Testis-specific Y-encoded-like protein 1 (Tspyl1), Mus musculus [O88852]

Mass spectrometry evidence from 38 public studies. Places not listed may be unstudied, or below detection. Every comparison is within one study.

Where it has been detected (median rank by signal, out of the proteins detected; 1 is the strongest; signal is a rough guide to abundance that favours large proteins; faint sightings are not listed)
- MIN6 cells  #690 of 8300 (1 study)
- small intestine  #910 of 5200 (1 study)
- spinal cord macrophages  #1700 of 8400 (1 study)
- primary neurons  #2900 of 9200 (1 study)
- testis  #3100 of 8900 (2 studies, 1400 to 4800)
- spermatogonia  #2700 of 4600 (1 study)
- microglia  #3400 of 7200 (2 studies, 2000 to 4900)
- E0771 cells  #3200 of 6000 (1 study)
- CD8+ T cells  #3600 of 6500 (3 studies, 1300 to 4700)
- activated CD4+ T cells  #3400 of 4800 (1 study)
- immortalized bone marrow-derived macrophages  #3500 of 5100 (1 study)
- kidney  #3800 of 5900 (1 study)
- embryonic fibroblasts  #4600 of 8800 (3 studies, 4600 to 5000)
- mIMCD3 cells  #3700 of 5500 (1 study)
- kidney glomerulus  #4900 of 8800 (1 study)
- hippocampus  #4400 of 6800 (1 study)
- cortex  #4400 of 6700 (1 study)
- posterior presomitic mesoderm  #5000 of 7800 (1 study)
- somites  #5000 of 7800 (1 study)
- ovary  #5200 of 7900 (1 study)
- B cells  #5200 of 7500 (1 study)
- anterior presomitic mesoderm  #5500 of 7800 (1 study)
- brain  #6600 of 9900 (1 study)

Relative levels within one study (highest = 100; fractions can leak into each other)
- small intestine 100, liver 28, kidney 21, spleen 7, down to lung 4

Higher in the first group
- LPS + IL-4 stimulation vs naive — primary B cells from mouse lymph nodes, activated in culture — 3.2× (n=3)
- activated vs naive — primary B cells from mouse lymph nodes — 5× (n=3)
- LPS and IL-4 (24 h) vs naive — CD19+ B cells sorted from lymph nodes of adult C57BL/6 mice — 1.9× (n=3)
- anti-CD40 + IL-4 (40 h) vs naive — B cells purified from lymph nodes of adult C57BL/6 mice — 2× (n=3)
- anti-IgM (40 h) vs naive — B cells purified from lymph nodes of adult C57BL/6 mice — 1.6× (n=3)
- anti-IgM + anti-CD40 (40 h) vs naive — B cells purified from lymph nodes of adult C57BL/6 mice — 1.6× (n=3)
- anti-IgM + anti-CD40 + IL-4 (40 h) vs naive — B cells purified from lymph nodes of adult C57BL/6 mice — 2× (n=3)
- anti-IgM + IL-4 (40 h) vs naive — B cells purified from lymph nodes of adult C57BL/6 mice — 2.5× (n=3)
- CD3/CD28 activation for 24 h vs non-stimulated, empty vector — primary CD4+ T cells from mice transduced with an empty vector — 1.5× (n=4)
- CpG vs mock — MutuDC dendritic cell line from mouse — 3.6× (n=3)
- zygotene vs leptotene spermatocytes — sorted male germ cells from mouse testis — 3.4× (n=3)

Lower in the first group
- MYCi361 vs untreated, both activated — primary B cells from mouse lymph nodes — 1.7× (n=3)
- TLR9 ligand added vs none, in Rock1 knockout B cells stimulated with anti-IgM and anti-CD40 — splenic CD23+ B cells from mice, purified and stimulated in vitro — 1.3× (n=4)
- LPS plus dexamethasone vs LPS alone (24 h) — bone marrow-derived macrophages differentiated in vitro with M-CSF from C57BL/6J mice — 2× (n=4)
- C. rodentium-attached vs non-attached cells, CRM12 infection at 6 dpi — EpCAM+ colonic epithelial cells sorted from distal colon of C57BL/6 mice — 1.5× (n=3)
- 200 nM halofuginone (5 h) vs untreated, in eIF2α S/S cells — mouse embryonic fibroblasts with wild-type eIF2α (S/S) — 2× (n=2)
- 200 nM halofuginone (5 h) vs untreated, in eIF2α A/A cells — mouse embryonic fibroblasts with non-phosphorylatable eIF2α (S51A, A/A) — 1.6× (n=2)
- LPS (24 h) vs untreated, in Kdm5b knockout cells — immortalized adult-derived mouse microglial (IMG) cells — 1.5× (n=3)
- IL-4 vs untreated — cultured primary mouse mast cells — 1.6× (n=4)
- IgE and IL-4 vs untreated — cultured primary mouse mast cells — 1.7× (n=4)
- IL-4 and IL-33 vs untreated — cultured primary mouse mast cells — 1.8× (n=4)
- IgE, IL-4 and IL-33 vs untreated — cultured primary mouse mast cells — 2× (n=4)
- 4F mini-oocytes (day 21) vs in vivo fully grown oocytes — oocyte-like cells (mini-oocytes) induced in culture from mouse embryonic stem cells vs fully grown oocytes collected from ovaries of mice — 1.7× (n=3)
- early pachytene vs zygotene spermatocytes — sorted male germ cells from mouse testis — 1.7× (n=3)
- early diplotene vs late pachytene spermatocytes — sorted male germ cells from mouse testis — quantified only in Late pachytene (n=3)

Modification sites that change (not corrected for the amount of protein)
- S3 phosphorylation (O88852): chronic insulin vs untreated, both insulin-stimulated — mouse 3T3-L1 adipocytes differentiated in culture — 1.5× higher (n=4)
- S3 phosphorylation (O88852): quizartinib (1.5 h) vs untreated — mouse Ba/F3 cells expressing FLT3-ITD with the insertion in the juxtamembrane domain — 2.9× higher (n=4)
- S51 phosphorylation (O88852): 4OHT induction of cRAF-ErT2 (2 h) vs non-induced, both with DMSO — Erk1-knockout, Erk2-null mouse embryonic stem cells expressing analogue-sensitive Erk2 Q103A and inducible cRAF-ErT2 — 1.5× lower (n=3)
- T27 phosphorylation (O88852): HBSS starvation (1 h) vs fed DMEM, in ULK1-re-expressing cells — ULK1/ULK2 double knockout mouse embryonic fibroblasts — 1.6× lower (n=5)